Toxoplasma gondii TGGT1_262040 (Eukaryotic translation initiation factor 3 subunit K) [S7UXN8]

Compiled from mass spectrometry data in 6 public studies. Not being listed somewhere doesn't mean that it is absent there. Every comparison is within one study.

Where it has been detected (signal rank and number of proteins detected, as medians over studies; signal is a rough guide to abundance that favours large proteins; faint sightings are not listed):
* tachyzoites [#380 of 4400 (3 studies, 290 to 570)]
* cultured cells [#390 of 2600 (1 study)]

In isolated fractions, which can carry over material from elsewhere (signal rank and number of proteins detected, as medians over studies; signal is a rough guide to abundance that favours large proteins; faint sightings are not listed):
* tachyzoites, cytoskeleton [#270 of 980 (1 study)]

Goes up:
* cultured human cells | Toxoplasma gondii infection vs uninfected | quantified only in infected (n=6)